CELE_T28B11.1, F-box domain-containing protein in Caenorhabditis elegans

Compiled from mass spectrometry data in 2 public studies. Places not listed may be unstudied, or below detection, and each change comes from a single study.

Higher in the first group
UV-B (60 mJ/cm2, 6 h) vs mock treatment [whole L1 larvae of Caenorhabditis elegans (wild type N2)]: 9.7-fold (n=5)
UV-B (60 mJ/cm2, 6 h) vs mock treatment [whole L1 larvae of Caenorhabditis elegans lin-52(n771) mutants]: 3.9-fold (n=5)
day 6 vs day 0, wild type [insoluble protein aggregates from Caenorhabditis elegans]: quantified only in wt D6 (n=3)